# GNL1 (ARF guanine-nucleotide exchange factor GNL1), Arabidopsis thaliana [Q9FLY5]

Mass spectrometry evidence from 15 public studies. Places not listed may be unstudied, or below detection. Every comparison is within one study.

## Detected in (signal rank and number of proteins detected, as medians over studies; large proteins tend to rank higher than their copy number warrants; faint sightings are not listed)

root; rank 2400 of 6600 (5 studies, 560 to 4000)
shoot; rank 2300 of 5300 (2 studies, 520 to 4100)
seed; rank 3100 of 7800 (1 study)
mature pollen; rank 2200 of 3700 (1 study)
cell suspension culture; rank 2800 of 4800 (1 study)
seedling; rank 4000 of 6100 (3 studies, 2100 to 4300)
whole plant; rank 5300 of 8500 (2 studies, 3800 to 6700)

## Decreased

Cvi-0 vs Col-0, imbibed seeds, monosomal fraction [seeds of Arabidopsis thaliana accession Cvi-0 vs seeds of Arabidopsis thaliana accession Col-0]: 2.4-fold (n=3)
Cvi-0 vs Col-0, imbibed seeds, polysomal fraction [seeds of Arabidopsis thaliana accession Cvi-0 vs seeds of Arabidopsis thaliana accession Col-0]: 4.5-fold (n=3)
24 h white light vs 0 h (etiolated) [whole seedlings of Arabidopsis thaliana Col-0 grown 3 days in the dark]: 2.1-fold (n=3)
48 h white light vs 0 h (etiolated) [whole seedlings of Arabidopsis thaliana Col-0 grown 3 days in the dark]: 5-fold (n=3)
72 h white light vs 0 h (etiolated) [whole seedlings of Arabidopsis thaliana Col-0 grown 3 days in the dark]: 5.5-fold (n=3)
96 h white light vs 0 h (etiolated) [whole seedlings of Arabidopsis thaliana Col-0 grown 3 days in the dark]: 4.9-fold (n=3)
nitrogen starvation vs control with nitrogen, in atg5 knockout [Arabidopsis thaliana plants]: 1.7-fold (n=4)
nitrogen starvation vs control with nitrogen, in atg7 knockout [Arabidopsis thaliana plants]: 1.6-fold (n=4)